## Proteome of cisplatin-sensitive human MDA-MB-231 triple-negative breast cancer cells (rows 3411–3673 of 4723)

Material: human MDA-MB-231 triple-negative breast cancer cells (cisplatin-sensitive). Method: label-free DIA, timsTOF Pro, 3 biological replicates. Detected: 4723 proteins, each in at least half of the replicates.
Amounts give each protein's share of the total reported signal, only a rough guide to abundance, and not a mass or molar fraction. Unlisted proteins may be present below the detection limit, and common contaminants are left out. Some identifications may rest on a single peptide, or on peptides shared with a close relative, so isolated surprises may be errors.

rank,gene name,description,share (ppm)
3411,PLIN3,Perilipin-3,22
3412,ALG9,"Alpha-1,2-mannosyltransferase ALG9",22
3413,PKP2,Plakophilin-2,22
3414,CIAPIN1,Anamorsin,22
3415,TOE1,Target of EGR1 protein 1,22
3416,SLMAP,Sarcolemmal membrane-associated protein,22
3417,PDCD10,Programmed cell death protein 10,22
3418,PCBP4,Poly(rC)-binding protein 4,22
3419,PI4K2A,Phosphatidylinositol 4-kinase type 2-alpha,22
3420,AKIRIN2,Akirin-2,22
3421,GRIPAP1,GRIP1-associated protein 1,22
3422,EPHB4,Ephrin type-B receptor 4,22
3423,SETD7,Histone-lysine N-methyltransferase SETD7,22
3424,GPAA1,GPI-anchor transamidase component GPAA1,22
3425,TNS3,Tensin-3,22
3426,USP8,Ubiquitin carboxyl-terminal hydrolase 8,22
3427,NAA40,N-alpha-acetyltransferase 40,22
3428,PIK3CB,"Phosphatidylinositol 4,5-bisphosphate 3-kinase catalytic subunit beta isoform",22
3429,MAN2B2,Epididymis-specific alpha-mannosidase,22
3430,TRIAP1,TP53-regulated inhibitor of apoptosis 1,22
3431,EPM2AIP1,EPM2A-interacting protein 1,22
3432,SLC25A23,Mitochondrial adenyl nucleotide antiporter SLC25A23,22
3433,SLC12A9,Solute carrier family 12 member 9,22
3434,DERA,Deoxyribose-phosphate aldolase,22
3435,GPC1,Glypican-1,22
3436,GRSF1,G-rich sequence factor 1,22
3437,ABHD5,1-acylglycerol-3-phosphate O-acyltransferase ABHD5,22
3438,ELP4,Elongator complex protein 4,22
3439,FSAF1,40S small subunit processome assembly factor 1,22
3440,FOXP1,Forkhead box protein P1,22
3441,TUBGCP3,Gamma-tubulin complex component 3,22
3442,WASL,Actin nucleation-promoting factor WASL,22
3443,TMEM30A,Cell cycle control protein 50A,22
3444,TOP3B,DNA topoisomerase 3-beta-1,22
3445,GGA3,ADP-ribosylation factor-binding protein GGA3,22
3446,ANKRD28,Serine/threonine-protein phosphatase 6 regulatory ankyrin repeat subunit A,22
3447,NIBAN1,Protein Niban 1,22
3448,PSMG2,Proteasome assembly chaperone 2,22
3449,MBD2,Methyl-CpG-binding domain protein 2,22
3450,OBI1,ORC ubiquitin ligase 1,22
3451,RPS6KA1,Ribosomal protein S6 kinase alpha-1,22
3452,CAPZA1,F-actin-capping protein subunit alpha-1,22
3453,MCCC2,"Methylcrotonoyl-CoA carboxylase beta chain, mitochondrial",22
3454,NPEPL1,Probable aminopeptidase NPEPL1,22
3455,COASY,Bifunctional coenzyme A synthase,22
3456,ARHGAP5,Rho GTPase-activating protein 5,22
3457,FLOT1,Flotillin-1,22
3458,UPF2,Regulator of nonsense transcripts 2,22
3459,CHEK1,Serine/threonine-protein kinase Chk1,22
3460,BUD13,BUD13 homolog,22
3461,HSPA1L,Heat shock 70 kDa protein 1-like,22
3462,GALNT1,Polypeptide N-acetylgalactosaminyltransferase 1,22
3463,CNOT10,CCR4-NOT transcription complex subunit 10,22
3464,CHD3,Chromodomain-helicase-DNA-binding protein 3,22
3465,CHTF18,Chromosome transmission fidelity protein 18 homolog,22
3466,FTO,Alpha-ketoglutarate-dependent dioxygenase FTO,22
3467,NUSAP1,Nucleolar and spindle-associated protein 1,22
3468,EI24,Etoposide-induced protein 2.4 homolog,22
3469,D2HGDH,"D-2-hydroxyglutarate dehydrogenase, mitochondrial",22
3470,ASB6,Ankyrin repeat and SOCS box protein 6,22
3471,INTS6,Integrator complex subunit 6,22
3472,SARDH,"Sarcosine dehydrogenase, mitochondrial",22
3473,OSBPL10,Oxysterol-binding protein-related protein 10,22
3474,PIN1,Peptidyl-prolyl cis-trans isomerase NIMA-interacting 1,21
3475,IL1RAP,Interleukin-1 receptor accessory protein,21
3476,MAP4K5,Mitogen-activated protein kinase kinase kinase kinase 5,21
3477,CYB5R1,NADH-cytochrome b5 reductase 1,21
3478,COX7A2L,"Cytochrome c oxidase subunit 7A2-like, mitochondrial",21
3479,MED18,Mediator of RNA polymerase II transcription subunit 18,21
3480,MIER1,Mesoderm induction early response protein 1,21
3481,EHBP1L1,EH domain-binding protein 1-like protein 1,21
3482,CDK7,Cyclin-dependent kinase 7,21
3483,TOM1L2,TOM1-like protein 2,21
3484,DCUN1D4,DCN1-like protein 4,21
3485,EZH2,Histone-lysine N-methyltransferase EZH2,21
3486,GYG1,Glycogenin-1,21
3487,ZCCHC24,Zinc finger CCHC domain-containing protein 24,21
3488,GLCE,D-glucuronyl C5-epimerase,21
3489,DOCK1,Dedicator of cytokinesis protein 1,21
3490,BACE1,Beta-secretase 1,21
3491,NOTCH2,Neurogenic locus notch homolog protein 2,21
3492,NIT1,Deaminated glutathione amidase,21
3493,COG2,Conserved oligomeric Golgi complex subunit 2,21
3494,GDA,Guanine deaminase,21
3495,GTF3C5,General transcription factor 3C polypeptide 5,21
3496,DDHD2,Triacylglycerol hydrolase DDHD2,21
3497,NAA30,N-alpha-acetyltransferase 30,21
3498,C9orf72,Guanine nucleotide exchange factor C9orf72,21
3499,VEZT,Vezatin,21
3500,DLG4,Disks large homolog 4,21
3501,ITSN1,Intersectin-1,21
3502,RRP8,Ribosomal RNA-processing protein 8,21
3503,PDGFRB,Platelet-derived growth factor receptor beta,21
3504,FUCA1,Tissue alpha-L-fucosidase,21
3505,PCF11,Pre-mRNA cleavage complex 2 protein Pcf11,21
3506,ZC2HC1A,Zinc finger C2HC domain-containing protein 1A,21
3507,DIP2B,Disco-interacting protein 2 homolog B,21
3508,EBF1,Transcription factor COE1,21
3509,EIF4A2,Eukaryotic initiation factor 4A-II,21
3510,UTP25,U3 small nucleolar RNA-associated protein 25 homolog,21
3511,TRMT1,tRNA (guanine(26)-N(2))-dimethyltransferase,21
3512,NDUFB6,NADH dehydrogenase [ubiquinone] 1 beta subcomplex subunit 6,21
3513,MRPL40,Large ribosomal subunit protein mL40,21
3514,TIA1,Cytotoxic granule associated RNA binding protein TIA1,21
3515,ACAP2,"Arf-GAP with coiled-coil, ANK repeat and PH domain-containing protein 2",21
3516,RBM6,RNA-binding protein 6,21
3517,RNF20,E3 ubiquitin-protein ligase BRE1A,21
3518,PPIL4,Peptidyl-prolyl cis-trans isomerase-like 4,21
3519,NFIA,Nuclear factor 1 A-type,21
3520,SMG8,Nonsense-mediated mRNA decay factor SMG8,21
3521,ZNRD2,Protein ZNRD2,21
3522,TKFC,Triokinase/FMN cyclase,21
3523,FAM3C,Protein FAM3C,21
3524,PPIL3,Peptidyl-prolyl cis-trans isomerase-like 3,21
3525,CDCA2,Cell division cycle-associated protein 2,21
3526,MORC3,MORC family CW-type zinc finger protein 3,21
3527,ACVR1,Activin receptor type-1,21
3528,BLOC1S1,Biogenesis of lysosome-related organelles complex 1 subunit 1,21
3529,AJUBA,LIM domain-containing protein ajuba,21
3530,PPIE,Peptidyl-prolyl cis-trans isomerase E,21
3531,PPP1R11,E3 ubiquitin-protein ligase PPP1R11,21
3532,YEATS4,YEATS domain-containing protein 4,21
3533,DPM3,Dolichol-phosphate mannosyltransferase subunit 3,21
3534,DCAF8,DDB1- and CUL4-associated factor 8,21
3535,CRAT,Carnitine O-acetyltransferase,21
3536,GNL3L,Guanine nucleotide-binding protein-like 3-like protein,20
3537,HECTD3,E3 ubiquitin-protein ligase HECTD3,20
3538,DVL3,Segment polarity protein dishevelled homolog DVL-3,20
3539,PRODH,"Proline dehydrogenase 1, mitochondrial",20
3540,ODR4,Protein odr-4 homolog,20
3541,CAMKK2,Calcium/calmodulin-dependent protein kinase kinase 2,20
3542,P2RX4,P2X purinoceptor 4,20
3543,GPT2,Alanine aminotransferase 2,20
3544,TCF7/TCF7L1/TCF7L2/…,Transcription factor 7,20
3545,CHID1,Chitinase domain-containing protein 1,20
3546,MEN1,Menin,20
3547,TBC1D5,TBC1 domain family member 5,20
3548,MLH1,DNA mismatch repair protein Mlh1,20
3549,RPAP3,RNA polymerase II-associated protein 3,20
3550,SELENOT,Thioredoxin reductase-like selenoprotein T,20
3551,COG6,Conserved oligomeric Golgi complex subunit 6,20
3552,AASDHPPT,L-aminoadipate-semialdehyde dehydrogenase-phosphopantetheinyl transferase,20
3553,ANGPTL2,Angiopoietin-related protein 2,20
3554,B3GLCT,"Beta-1,3-glucosyltransferase",20
3555,PDZD8,PDZ domain-containing protein 8,20
3556,TOR1AIP1,Torsin-1A-interacting protein 1,20
3557,GOLPH3L,Golgi phosphoprotein 3-like,20
3558,NR2F1/NR2F2,COUP transcription factor 1,20
3559,PACSIN3,Protein kinase C and casein kinase substrate in neurons protein 3,20
3560,TYW5,tRNA wybutosine-synthesizing protein 5,20
3561,ZHX2,Zinc fingers and homeoboxes protein 2,20
3562,STAT5B,Signal transducer and activator of transcription 5B,20
3563,TEAD1,Transcriptional enhancer factor TEF-1,20
3564,TOPBP1,DNA topoisomerase 2-binding protein 1,20
3565,SHC1,SHC-transforming protein 1,20
3566,FBN1,Fibrillin-1,20
3567,TOMM34,Mitochondrial import receptor subunit TOM34,20
3568,DAP,Death-associated protein 1,20
3569,DAG1,Dystroglycan 1,20
3570,PIEZO1,Piezo-type mechanosensitive ion channel component 1,20
3571,ZFYVE16,Zinc finger FYVE domain-containing protein 16,20
3572,DIAPH3,Protein diaphanous homolog 3,20
3573,DOCK4,Dedicator of cytokinesis protein 4,20
3574,SDC4,Syndecan-4,20
3575,PRKCA,Protein kinase C alpha type,20
3576,POLR1E,DNA-directed RNA polymerase I subunit RPA49,20
3577,RANGRF,Ran guanine nucleotide release factor,20
3578,FAM89B,Leucine repeat adapter protein 25,20
3579,PARP3,Protein mono-ADP-ribosyltransferase PARP3,20
3580,MKRN2,E3 ubiquitin-protein ligase makorin-2,20
3581,RIOK1,Serine/threonine-protein kinase RIO1,20
3582,STX6,Syntaxin-6,20
3583,FIZ1,Flt3-interacting zinc finger protein 1,20
3584,KLHL9,Kelch-like protein 9,20
3585,ABITRAM,Protein Abitram,20
3586,TSC22D2,TSC22 domain family protein 2,20
3587,MAP1S,Microtubule-associated protein 1S,20
3588,DHX38,Pre-mRNA-splicing factor ATP-dependent RNA helicase PRP16,20
3589,SUMF2,Inactive C-alpha-formylglycine-generating enzyme 2,20
3590,ZFP36L2,mRNA decay activator protein ZFP36L2,20
3591,UBQLN4,Ubiquilin-4,20
3592,FMNL2,Formin-like protein 2,20
3593,QTRT2,Queuine tRNA-ribosyltransferase accessory subunit 2,20
3594,TRAPPC8,Trafficking protein particle complex subunit 8,20
3595,DTNB/DTNA,Dystrobrevin beta,20
3596,ITGA2,Integrin alpha-2,20
3597,CHAF1A,Chromatin assembly factor 1 subunit A,20
3598,ERAL1,"GTPase Era, mitochondrial",20
3599,STAMBP,STAM-binding protein,20
3600,MARCHF5,E3 ubiquitin-protein ligase MARCHF5,20
3601,EEF1AKMT2,EEF1A lysine methyltransferase 2,20
3602,TLE5,TLE family member 5,20
3603,SMAD5,Mothers against decapentaplegic homolog 5,20
3604,THEM6,Protein THEM6,20
3605,COLEC12,Collectin-12,20
3606,PIK3R1,Phosphatidylinositol 3-kinase regulatory subunit alpha,20
3607,AMMECR1,Nuclear protein AMMECR1,19
3608,CBL,E3 ubiquitin-protein ligase CBL,19
3609,LAMB4,Laminin subunit beta-4,19
3610,GMPPA,Mannose-1-phosphate guanylyltransferase regulatory subunit alpha,19
3611,PLPP2,Phospholipid phosphatase 2,19
3612,USE1,Vesicle transport protein USE1,19
3613,SCAF8,SR-related and CTD-associated factor 8,19
3614,UQCC1,Ubiquinol-cytochrome c reductase complex assembly factor 1,19
3615,SOAT1,Sterol O-acyltransferase 1,19
3616,CHKB,Choline/ethanolamine kinase,19
3617,HAX1,HCLS1-associated protein X-1,19
3618,TOR1B,Torsin-1B,19
3619,BAIAP2,BAR/IMD domain-containing adapter protein 2,19
3620,DNAJC24,DnaJ homolog subfamily C member 24,19
3621,KIF20A,Kinesin-like protein KIF20A,19
3622,DIP2C,Disco-interacting protein 2 homolog C,19
3623,PIP4K2A,Phosphatidylinositol 5-phosphate 4-kinase type-2 alpha,19
3624,RBSN,Rabenosyn-5,19
3625,XPO4,Exportin-4,19
3626,ENPP4,Bis(5'-adenosyl)-triphosphatase ENPP4,19
3627,NMD3,60S ribosomal export protein NMD3,19
3628,RPL37,Large ribosomal subunit protein eL37,19
3629,ERBIN,Erbin,19
3630,NCSTN,Nicastrin,19
3631,VMA22,Vacuolar ATPase assembly protein VMA22,19
3632,SPTY2D1,Protein SPT2 homolog,19
3633,TBC1D25,TBC1 domain family member 25,19
3634,SLC25A15,Mitochondrial ornithine transporter 1,19
3635,AEBP2,Zinc finger protein AEBP2,19
3636,PRPF39,Pre-mRNA-processing factor 39,19
3637,NANP,N-acylneuraminate-9-phosphatase,19
3638,TMLHE,"Trimethyllysine dioxygenase, mitochondrial",19
3639,ISLR,Immunoglobulin superfamily containing leucine-rich repeat protein,19
3640,CSNK1D,Casein kinase I isoform delta,19
3641,NACC1,Nucleus accumbens-associated protein 1,19
3642,CERS5,Ceramide synthase 5,19
3643,PAXBP1,PAX3- and PAX7-binding protein 1,19
3644,TUT4,Terminal uridylyltransferase 4,19
3645,SPDL1,Protein Spindly,19
3646,MED14,Mediator of RNA polymerase II transcription subunit 14,19
3647,CORO7,Coronin-7,19
3648,THOC1,THO complex subunit 1,19
3649,PHIP,PH-interacting protein,19
3650,DPY19L1,Protein C-mannosyl-transferase DPY19L1,19
3651,MRPL22,Large ribosomal subunit protein uL22m,19
3652,TSPAN14,Tetraspanin-14,19
3653,TAF6,Transcription initiation factor TFIID subunit 6,19
3654,TRAPPC2L,Trafficking protein particle complex subunit 2-like protein,19
3655,DNAJC21,DnaJ homolog subfamily C member 21,19
3656,ERI1,3'-5' exoribonuclease 1,19
3657,PCDHGC3,Protocadherin gamma-C3,19
3658,PAPOLA,Poly(A) polymerase alpha,19
3659,ANAPC5,Anaphase-promoting complex subunit 5,19
3660,WDR89,WD repeat-containing protein 89,19
3661,MICAL1,[F-actin]-monooxygenase MICAL1,19
3662,FITM2,Acyl-coenzyme A diphosphatase FITM2,19
3663,CNEP1R1,Nuclear envelope phosphatase-regulatory subunit 1,19
3664,SLC38A1,Sodium-coupled neutral amino acid symporter 1,19
3665,EIF4E2,Eukaryotic translation initiation factor 4E type 2,19
3666,ECT2,Protein ECT2,19
3667,ATG2B,Autophagy-related protein 2 homolog B,19
3668,PCCB,"Propionyl-CoA carboxylase beta chain, mitochondrial",19
3669,HIKESHI,Protein Hikeshi,19
3670,MPHOSPH10,U3 small nucleolar ribonucleoprotein protein MPP10,19
3671,GALE,UDP-glucose 4-epimerase,19
3672,TAPT1,Transmembrane anterior posterior transformation protein 1 homolog,19
3673,FECH,"Ferrochelatase, mitochondrial",19